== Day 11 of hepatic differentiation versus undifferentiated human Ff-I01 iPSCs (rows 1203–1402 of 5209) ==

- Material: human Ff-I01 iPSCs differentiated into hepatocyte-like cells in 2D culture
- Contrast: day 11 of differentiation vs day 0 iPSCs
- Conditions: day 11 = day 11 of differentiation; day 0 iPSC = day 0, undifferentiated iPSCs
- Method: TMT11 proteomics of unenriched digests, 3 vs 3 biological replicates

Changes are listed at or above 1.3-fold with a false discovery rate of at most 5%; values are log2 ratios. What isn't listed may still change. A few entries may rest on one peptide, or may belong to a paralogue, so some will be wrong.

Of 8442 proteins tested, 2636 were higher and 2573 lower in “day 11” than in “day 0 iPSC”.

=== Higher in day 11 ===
- TFPI	+1.9, 3/3 agree, q=0.001
- TECR	+1.9, 3/3 agree, q=0.0001
- TBC1D12	+1.9, 2/2 agree, q=0.007
- DNAJC3	+1.9, 3/3 agree, q=8e-05
- PTPRF	+1.9, 3/3 agree, q=0.0002
- LCP1	+1.9, 3/3 agree, q=0.0001
- EFNA5	+1.9, 3/3 agree, q=0.01
- SLC35A2	+1.9, 3/3 agree, q=0.0003
- TMEM175	+1.9, 3/3 agree, q=0.003
- FGFR3	+1.9, 3/3 agree, q=0.0002
- ENTPD6	+1.9, 3/3 agree, q=0.0002
- ZFP36	+1.9, 3/3 agree, q=0.003
- DDX49	+1.9, 3/3 agree, q=8e-05
- HEXA	+1.9, 3/3 agree, q=0.0001
- SEC22B	+1.9, 3/3 agree, q=8e-05
- SCD	+1.9, 3/3 agree, q=0.0003
- NID2	+1.9, 2/2 agree, q=0.002
- PREB	+1.9, 3/3 agree, q=8e-05
- BORCS6	+1.9, 3/3 agree, q=0.0001
- GGT1	+1.9, 3/3 agree, q=0.007
- HEXB	+1.9, 3/3 agree, q=7e-05
- MAVS	+1.9, 3/3 agree, q=0.0002
- FMO4	+1.9, 2/2 agree, q=0.006
- PHACTR2	+1.9, 3/3 agree, q=0.0003
- MAOB	+1.9, 3/3 agree, q=0.0004
- LYSMD3	+1.9, 3/3 agree, q=0.0003
- SELS	+1.9, 3/3 agree, q=0.0003
- IDUA	+1.9, 3/3 agree, q=0.0007
- SLC35B2	+1.9, 3/3 agree, q=0.0001
- ALG9	+1.9, 3/3 agree, q=0.0002
- MIDEAS	+1.9, 3/3 agree, q=0.0002
- CHPF2	+1.9, 3/3 agree, q=0.0002
- PLXNC1	+1.9, 3/3 agree, q=0.005
- ZNF737	+1.9, 3/3 agree, q=0.002
- GLB1	+1.9, 3/3 agree, q=6e-05
- SLC38A10	+1.9, 3/3 agree, q=7e-05
- TMEM109	+1.9, 3/3 agree, q=0.0003
- SLC46A3	+1.8, 2/2 agree, q=0.008
- MMP15	+1.8, 3/3 agree, q=0.0005
- KRTCAP2	+1.8, 2/2 agree, q=0.007
- JCAD	+1.8, 3/3 agree, q=0.0006
- RALB	+1.8, 3/3 agree, q=0.0008
- PRTG	+1.8, 3/3 agree, q=0.0004
- PCYOX1	+1.8, 3/3 agree, q=0.0001
- VKORC1L1	+1.8, 3/3 agree, q=0.0003
- PTK2B	+1.8, 3/3 agree, q=0.02
- MAGT1	+1.8, 3/3 agree, q=0.0001
- VAMP8	+1.8, 3/3 agree, q=8e-05
- FTCD	+1.8, 3/3 agree, q=0.0001
- ARSB	+1.8, 3/3 agree, q=0.0001
- SMPDL3A	+1.8, 3/3 agree, q=0.004
- SLC15A1	+1.8, 2/2 agree, q=0.02
- BCAP29	+1.8, 3/3 agree, q=0.0001
- MARCHF6	+1.8, 3/3 agree, q=0.0005
- ARL15	+1.8, 3/3 agree, q=0.0002
- MMP14	+1.8, 3/3 agree, q=0.0001
- FAT1	+1.8, 3/3 agree, q=0.0001
- SPHK2	+1.8, 3/3 agree, q=0.0002
- PCSK5	+1.8, 3/3 agree, q=0.0006
- ATP6AP1	+1.8, 3/3 agree, q=0.0002
- PTDSS1	+1.8, 3/3 agree, q=0.0001
- NSDHL	+1.8, 3/3 agree, q=0.0001
- SDC3	+1.8, 2/2 agree, q=0.02
- AMFR	+1.8, 3/3 agree, q=0.0002
- SLC27A4	+1.8, 3/3 agree, q=0.0001
- BST1	+1.8, 3/3 agree, q=0.0006
- SH3TC1	+1.8, 3/3 agree, q=0.007
- GNG10	+1.8, 3/3 agree, q=0.0001
- MANBAL	+1.8, 2/2 agree, q=0.01
- SLC1A3	+1.8, 3/3 agree, q=0.002
- FMN2	+1.8, 2/2 agree, q=0.02
- RER1	+1.8, 3/3 agree, q=0.0001
- ENTPD5	+1.8, 3/3 agree, q=0.0003
- PLIN2	+1.8, 3/3 agree, q=0.0001
- ACAA1	+1.8, 3/3 agree, q=0.0002
- INPP4B	+1.8, 3/3 agree, q=0.002
- DPF3	+1.8, 3/3 agree, q=0.004
- ATRN	+1.8, 3/3 agree, q=0.001
- LMBRD1	+1.8, 3/3 agree, q=0.0003
- PLCD3	+1.8, 3/3 agree, q=0.001
- USP30	+1.8, 3/3 agree, q=0.003
- SAMD8	+1.8, 3/3 agree, q=0.008
- SUCLG2	+1.8, 3/3 agree, q=0.0001
- CGN	+1.8, 3/3 agree, q=0.0002
- SSFA2	+1.8, 3/3 agree, q=0.0004
- PHLDA3	+1.8, 3/3 agree, q=0.001
- LTBP1	+1.8, 3/3 agree, q=0.001
- ERLIN2	+1.8, 3/3 agree, q=6e-05
- TMC6	+1.8, 3/3 agree, q=0.003
- ARSA	+1.8, 3/3 agree, q=0.0002
- LPIN1	+1.8, 3/3 agree, q=0.0004
- MAN2B2	+1.8, 3/3 agree, q=0.003
- DHRS1	+1.8, 3/3 agree, q=0.0002
- VEZT	+1.8, 3/3 agree, q=0.0002
- ENTREP3	+1.8, 2/2 agree, q=0.007
- SLC25A1	+1.8, 3/3 agree, q=0.0004
- EXT1	+1.8, 3/3 agree, q=0.0004
- SCAP	+1.8, 3/3 agree, q=0.0003
- SPIRE1	+1.8, 3/3 agree, q=0.01
- DECR2	+1.8, 3/3 agree, q=0.0001

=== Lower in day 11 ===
- NLE1	-1.5, 3/3 agree, q=0.0001
- NUDCD2	-1.5, 3/3 agree, q=0.0002
- ZNF738	-1.5, 3/3 agree, q=0.001
- YWHAQ	-1.5, 3/3 agree, q=0.0003
- YTHDF2	-1.5, 3/3 agree, q=0.0002
- CENPX	-1.5, 2/2 agree, q=0.004
- KEAP1	-1.5, 3/3 agree, q=0.0002
- GNPNAT1	-1.5, 3/3 agree, q=0.0003
- CAMKMT	-1.5, 3/3 agree, q=0.009
- FARSB	-1.5, 3/3 agree, q=0.0001
- HOOK1	-1.5, 3/3 agree, q=0.0003
- PPP1R1A	-1.5, 3/3 agree, q=0.006
- CLIP2	-1.5, 3/3 agree, q=0.0002
- EEF2	-1.5, 3/3 agree, q=0.0001
- TXNDC9	-1.5, 3/3 agree, q=0.0002
- POLD3	-1.5, 3/3 agree, q=0.0007
- MPI	-1.5, 3/3 agree, q=0.0004
- FAM117B	-1.5, 3/3 agree, q=0.02
- RRM2B	-1.5, 3/3 agree, q=0.0002
- WDR45	-1.5, 2/2 agree, q=0.003
- THOP1	-1.5, 3/3 agree, q=0.0001
- FADD	-1.5, 3/3 agree, q=0.0002
- USP11	-1.5, 3/3 agree, q=0.0002
- OGFOD1	-1.5, 3/3 agree, q=0.0005
- PDCL3	-1.5, 3/3 agree, q=0.0006
- RRAS	-1.5, 3/3 agree, q=0.003
- GPATCH4	-1.5, 3/3 agree, q=0.0002
- UNG	-1.5, 3/3 agree, q=0.0003
- ZFAND5	-1.5, 3/3 agree, q=0.0007
- PCNP	-1.5, 3/3 agree, q=0.0002
- NAA20	-1.5, 3/3 agree, q=0.002
- CLSPN	-1.5, 3/3 agree, q=0.0008
- FHOD1	-1.5, 3/3 agree, q=0.0003
- HMCES	-1.5, 3/3 agree, q=0.001
- CIT	-1.5, 3/3 agree, q=0.0006
- KNTC1	-1.5, 3/3 agree, q=0.009
- C5orf22	-1.5, 3/3 agree, q=0.001
- GLTP	-1.5, 3/3 agree, q=0.0006
- MAD2L1	-1.5, 3/3 agree, q=0.0001
- PDLIM4	-1.5, 3/3 agree, q=0.002
- ANKRD10	-1.5, 3/3 agree, q=0.001
- B1AN89	-1.5, 3/3 agree, q=0.003
- KLHDC4	-1.5, 3/3 agree, q=0.0006
- CARM1	-1.5, 3/3 agree, q=0.0001
- IMPA1	-1.5, 3/3 agree, q=0.0002
- ETF1	-1.5, 3/3 agree, q=0.0002
- ELP2	-1.5, 3/3 agree, q=0.0001
- PFN2	-1.5, 3/3 agree, q=0.0004
- IQCB1	-1.5, 3/3 agree, q=0.001
- ESD	-1.5, 3/3 agree, q=0.0002
- UMPS	-1.5, 3/3 agree, q=0.0001
- HAT1	-1.5, 3/3 agree, q=0.0002
- PHC1	-1.5, 3/3 agree, q=0.004
- OTUB1	-1.5, 3/3 agree, q=0.0004
- HSP90AB2P	-1.5, 3/3 agree, q=0.0001
- USP48	-1.5, 3/3 agree, q=0.0002
- ARHGAP4	-1.5, 3/3 agree, q=0.003
- HN1	-1.5, 3/3 agree, q=0.0003
- NAF1	-1.5, 3/3 agree, q=0.0006
- GSPT2	-1.5, 3/3 agree, q=0.0005
- LIMK1	-1.5, 3/3 agree, q=0.001
- MAP2K1	-1.5, 3/3 agree, q=0.0001
- GDI2	-1.5, 3/3 agree, q=0.0002
- CHTF18	-1.5, 3/3 agree, q=0.0006
- GNE	-1.5, 3/3 agree, q=0.0006
- ORC6	-1.5, 3/3 agree, q=0.0005
- STK33	-1.5, 3/3 agree, q=0.004
- UHRF1	-1.5, 3/3 agree, q=0.0004
- CTPS2	-1.5, 3/3 agree, q=0.0001
- TMEM55A	-1.5, 3/3 agree, q=0.0004
- CCDC88A	-1.5, 3/3 agree, q=0.0002
- PREPL	-1.5, 3/3 agree, q=0.0002
- FDPS	-1.5, 3/3 agree, q=0.0001
- PFN1	-1.5, 3/3 agree, q=0.0001
- MAP1LC3B	-1.5, 3/3 agree, q=0.0005
- FAH	-1.5, 3/3 agree, q=0.0002
- FIGNL1	-1.5, 3/3 agree, q=0.002
- RBPMS2	-1.5, 3/3 agree, q=0.0001
- AVEN	-1.5, 3/3 agree, q=0.0002
- HPF1	-1.5, 3/3 agree, q=0.0002
- HAUS6	-1.5, 3/3 agree, q=0.0002
- RFX7	-1.5, 3/3 agree, q=0.01
- TERF1	-1.5, 3/3 agree, q=0.0005
- PTGES3	-1.5, 3/3 agree, q=0.0001
- SEPT6	-1.5, 3/3 agree, q=0.001
- EIF3K	-1.5, 3/3 agree, q=0.0001
- GPR75-ASB3	-1.5, 3/3 agree, q=0.002
- MTMR12	-1.5, 3/3 agree, q=0.0006
- CIP2A	-1.5, 3/3 agree, q=0.0002
- NAE1	-1.5, 3/3 agree, q=0.0003
- BROX	-1.5, 3/3 agree, q=0.005
- UBAC1	-1.5, 3/3 agree, q=0.0006
- UCK2	-1.5, 3/3 agree, q=0.0002
- UBE2D3	-1.5, 3/3 agree, q=0.0003
- AASDHPPT	-1.5, 3/3 agree, q=0.0004
- CDCA2	-1.5, 3/3 agree, q=0.0002
- SHC1	-1.5, 3/3 agree, q=0.0001
- CBL	-1.4, 3/3 agree, q=0.0001
- CCDC25	-1.4, 3/3 agree, q=0.0003
- AHCY	-1.4, 3/3 agree, q=0.0001